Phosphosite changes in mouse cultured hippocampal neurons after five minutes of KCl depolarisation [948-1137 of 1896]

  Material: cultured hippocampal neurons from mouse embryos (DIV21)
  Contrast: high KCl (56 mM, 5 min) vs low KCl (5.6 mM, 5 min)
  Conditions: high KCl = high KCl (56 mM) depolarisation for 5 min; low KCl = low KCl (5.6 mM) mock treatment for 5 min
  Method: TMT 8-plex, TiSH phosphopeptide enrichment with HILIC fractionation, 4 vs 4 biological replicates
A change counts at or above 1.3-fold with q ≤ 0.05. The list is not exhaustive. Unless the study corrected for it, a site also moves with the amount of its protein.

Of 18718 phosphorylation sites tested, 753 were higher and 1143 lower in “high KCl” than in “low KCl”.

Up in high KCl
Vapa S153 [Q9WV55]: 1.7-fold; Pcm1 S1301 [Q9R0L6]: 1.7-fold; Phax S155 [Q9JJT9]: 1.6-fold; Camsap1 S1361 [A2AHC3]: 1.6-fold; Iqsec2 S1113 [Q5DU25]: 1.6-fold; Ttbk1 S1054 [Q6PCN3]: 1.6-fold; Slain2 S88 [Q8CI08]: 1.6-fold; Huwe1 S1370 [Q7TMY8]: 1.6-fold; Pfkl S775 [P12382]: 1.6-fold; Rasgrf1 S727 [P27671]: 1.6-fold; Phf3 S1742 [B2RQG2]: 1.6-fold; Lasp1 S61 [Q61792]: 1.6-fold; Hnrnpu S58 [Q8VEK3]: 1.6-fold; Mcf2l S966 [Q64096]: 1.6-fold; Ogfr S365 [Q99PG2]: 1.6-fold; Cap1 S265 [P40124]: 1.6-fold; Itsn1 S971 [Q9Z0R4]: 1.6-fold; Dido1 S1322 [Q8C9B9]: 1.6-fold.
Ank2 S3122 [Q8C8R3]: 1.6-fold; Myo5a S1649 [Q99104]: 1.6-fold; Pitpnc1 T278 [Q8K4R4]: 1.6-fold; Phf14 S273 [Q9D4H9]: 1.6-fold; Wnk3 S1286 [V9GWU7]: 1.6-fold; Rab3ip S111 [Q68EF0]: 1.6-fold; Sec16a T2103 [E9QAT4]: 1.6-fold; Agap1 S239 [Q8BXK8]: 1.6-fold; Ebag9 S86 [Q9D0V7]: 1.6-fold; Mcrip1 T91 [Q3UGS4]: 1.6-fold; Cic S1343 [Q924A2]: 1.6-fold; Grin2b S1255 [Q01097]: 1.6-fold; Hars1 S27 [Q61035]: 1.6-fold; Wnk2 S1566 [Q3UH66]: 1.6-fold; Iqsec2 S363 [Q5DU25]: 1.6-fold; Fry S1545 [E9Q8I9]: 1.6-fold; Tsc2 S1340 [Q61037]: 1.6-fold; Ccdc86 S39 [Q9JJ89]: 1.6-fold.
Prkd1 S560 [Q62101]: 1.6-fold; Hnrnpa2b1 S212 [O88569]: 1.6-fold; Ccdc9 S58 [Q8VC31]: 1.6-fold; Camlg S55 [P49070]: 1.6-fold; Garnl3 S449 [Q3V0G7]: 1.6-fold; Rprd2 S1086 [Q6NXI6]: 1.6-fold; Emb S327 [P21995]: 1.6-fold; Rbm14 S623 [Q8C2Q3]: 1.6-fold; Oprl1 S343 [P35377]: 1.6-fold; Scaf1 S493 [Q5U4C3]: 1.6-fold; Golph3 S8 [Q9CRA5]: 1.6-fold; Lppr4 T291 [A0A0G2JGY9]: 1.6-fold; Rnf123 S19 [Q5XPI3]: 1.6-fold; Cacna1b S2109 [O55017]: 1.6-fold; Scn3a S531 [A2ASI5]: 1.6-fold; Hnrnpa3 S351 [Q8BG05]: 1.6-fold; Slc2a13 S629 [Q3UHK1]: 1.6-fold; Aftph S311 [Q80WT5]: 1.6-fold.
Gas7 S101 [Q60780]: 1.6-fold; Pitpnm3 S950 [Q3UHE1]: 1.6-fold; Ubxn2b S66 [Q0KL01]: 1.6-fold; Cmtm4 T184 [Q8CJ61]: 1.6-fold; Telo2 S465 [Q9DC40]: 1.6-fold; Erc1 S824 [Q99MI1]: 1.6-fold; Cep170 S125 [Q6A065]: 1.6-fold; Zdhhc5 T303 [Q8VDZ4]: 1.6-fold; Egln1 S97 [Q91YE3]: 1.6-fold; Grin2b S1477 [Q01097]: 1.6-fold; Apbb1 S517 [Q9QXJ1]: 1.6-fold; Rbmx S175 [Q9WV02]: 1.6-fold; Pclo Y4047 [Q9QYX7]: 1.6-fold; Eif4h S21 [Q9WUK2]: 1.6-fold; Rimbp2 S272 [Q80U40]: 1.6-fold; Klc1 S514 [O88447]: 1.6-fold; Kdm2a S425 [P59997]: 1.6-fold; Tpd52 S158 [Q62393]: 1.6-fold.
Phax T159 [Q9JJT9]: 1.6-fold; Rims1 T326 [Q99NE5]: 1.6-fold; Kif21a S856 [E9Q0J5]: 1.6-fold; Ube2m S28 [P61082]: 1.6-fold; Srcin1 S581 [Q9QWI6]: 1.6-fold; Arfgap1 S159 [Q9EPJ9]: 1.6-fold; Iqsec2 S1114 [Q5DU25]: 1.6-fold; Bod1l S1411 [E9Q6J5]: 1.6-fold; Ppp1r7 S12 [Q3UM45]: 1.6-fold; Safb S55 [D3YXK2]: 1.6-fold; Rbfox2 S27 [Q8BP71]: 1.6-fold; Atg2b S1755 [Q80XK6]: 1.6-fold; Plaa T321 [P27612]: 1.6-fold; Arhgap39 S128 [P59281]: 1.6-fold; Yars S34 [A2A7S7]: 1.6-fold; Brwd1 S1857 [Q921C3]: 1.6-fold; Sept9 S210 [A2A6U3]: 1.6-fold; Wac S308 [Q924H7]: 1.6-fold.
Zfyve9 S474 [A8Y5G5]: 1.6-fold; Ppp6r3 S824 [Q922D4]: 1.6-fold; Srrm2 S1194 [Q8BTI8]: 1.6-fold; Ptpdc1 S392 [Q6NZK8]: 1.6-fold; Mia3 S1566 [Q8BI84]: 1.6-fold.

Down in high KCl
Magi2 S1118 [Q9WVQ1]: 1.8-fold; Iqsec3 S132 [Q3TES0]: 1.8-fold; Exoc4 T238 [O35382]: 1.8-fold; Grid1 S979 [Q61627]: 1.8-fold; Cracdl S47 [E9Q3M9]: 1.8-fold; Lppr2 S416 [A0A087WQF0]: 1.8-fold; Arfgap1 S342 [Q9EPJ9]: 1.8-fold; Dclk1 S298 [Q9JLM8]: 1.8-fold; Gprin1 S622 [Q3UNH4]: 1.8-fold; Map2 S1560 [P20357]: 1.8-fold; Epb41l3 S799 [Q9WV92]: 1.8-fold; Etl4 S1847 [E9QAU4]: 1.8-fold; Cdkl5 S681 [Q3UTQ8]: 1.8-fold; Eif4g2 S394 [Q62448]: 1.8-fold; Kcnh7 S296 [Q9ER47]: 1.8-fold; Pclo S2288 [Q9QYX7]: 1.8-fold; Mast3 S868 [Q3U214]: 1.8-fold; Sptan1 S1186 [P16546]: 1.8-fold; Kcnn2 S152 [P58390]: 1.8-fold; Dclk2 S343 [Q6PGN3]: 1.8-fold; Myo16 S1699 [Q5DU14]: 1.8-fold; Atp2b1 S1182 [G5E829]: 1.8-fold; Fam171b S501 [Q14CH0]: 1.8-fold; Shank3 S366 [Q4ACU6]: 1.8-fold; Frmd5 S10 [Q6P5H6]: 1.8-fold; Cnksr2 S325 [Q80YA9]: 1.8-fold; Dlgap4 S367 [B1AZP2]: 1.8-fold; Garem1 S615 [Q3UFT3]: 1.8-fold.
Cdkl5 T554 [Q3UTQ8]: 1.8-fold; Cdk16 S138 [Q04735]: 1.8-fold; Pde4b S42 [Q8VBU5]: 1.8-fold; Sgip1 S371 [Q8VD37]: 1.8-fold; Plekha5 S975 [E9Q6H8]: 1.8-fold; Grb10 S50 [Q60760]: 1.8-fold; Epb41l3 S486 [Q9WV92]: 1.8-fold; Caskin1 S884 [Q6P9K8]: 1.8-fold; 0610010F05Rik S106 [Z4YM60]: 1.8-fold; Vps51 S652 [Q3UVL4]: 1.8-fold; Nav3 S1539 [Q80TN7]: 1.8-fold; Camkv T321 [Q3UHL1]: 1.8-fold; Naa38 S18 [Q9D2U5]: 1.8-fold; Apc S2350 [Q61315]: 1.8-fold; Tnik S519 [P83510]: 1.8-fold; Cacng8 S357 [Q8VHW2]: 1.8-fold; Plekha5 T980 [E9Q6H8]: 1.8-fold; Elfn2 S750 [Q68FM6]: 1.8-fold; Larp1 T503 [Q6ZQ58]: 1.8-fold; Tbc1d10b S129 [Q8BHL3]: 1.8-fold; Dclk2 S307 [Q6PGN3]: 1.8-fold; Dnajc6 S591 [Q80TZ3]: 1.8-fold; Synj1 S1073 [Q8CHC4]: 1.8-fold; Ildr2 S633 [B5TVM2]: 1.8-fold; Sphkap S1164 [Q6NSW3]: 1.8-fold; Synj1 S1147 [Q8CHC4]: 1.8-fold; Prickle2 S667 [Q80Y24]: 1.8-fold; Rab11fip5 S296 [Q8R361]: 1.8-fold.
Synj1 S1350 [Q8CHC4]: 1.8-fold; Cadps S96 [K4DI76]: 1.8-fold; Gabra4 T423 [Q9D6F4]: 1.8-fold; Sipa1l1 S1611 [Q8C0T5]: 1.8-fold; Gabra3 T414 [P26049]: 1.8-fold; Luzp1 S982 [Q8R4U7]: 1.8-fold; Map2 T1617 [P20357]: 1.8-fold; Gria1 S871 [P23818]: 1.8-fold; Lzts3 T675 [A2AHG0]: 1.8-fold; Ralgapb S1310 [Q8BQZ4]: 1.8-fold; Dync1li1 S405 [Q8R1Q8]: 1.8-fold; Dmwd S639 [Q08274]: 1.8-fold; Ppfia3 S683 [P60469]: 1.8-fold; Lrrc7 S933 [Q80TE7]: 1.8-fold; Cit S1458 [P49025]: 1.8-fold; Shank3 S890 [Q4ACU6]: 1.8-fold; Adgrb1 S1552 [Q3UHD1]: 1.8-fold; Cdkl5 Y171 [Q3UTQ8]: 1.8-fold; Dlgap4 T311 [B1AZP2]: 1.8-fold; Ank3 S1883 [G5E8K5]: 1.8-fold; Kcnb1 S655 [Q03717]: 1.8-fold; Gpr162 S534 [Q3UN16]: 1.8-fold; C2cd2l S470 [Q80X80]: 1.8-fold; Shank1 S1528 [D3YZU1]: 1.8-fold; Dlg5 S1115 [E9Q9R9]: 1.8-fold; Pitpnc1 S299 [Q8K4R4]: 1.8-fold; Abi1 T215 [Q8CBW3]: 1.8-fold; Chrm3 S577 [Q9ERZ3]: 1.8-fold.
Sipa1l2 S1082 [Q80TE4]: 1.8-fold; Trio S2420 [Q0KL02]: 1.8-fold; Slc12a5 S963 [Q91V14]: 1.8-fold; Camsap1 S572 [A2AHC3]: 1.8-fold; Snx16 S51 [Q8C080]: 1.8-fold; Dis3l2 S12 [Q8CI75]: 1.8-fold; Tom1 T174 [O88746]: 1.8-fold; Camkv T441 and/or T457 [Q3UHL1]: 1.8-fold; Eif4g3 S436 [Q80XI3]: 1.8-fold; Shisa6 T263 [Q3UH99]: 1.8-fold; Cacng3 S248 [Q9JJV5]: 1.8-fold.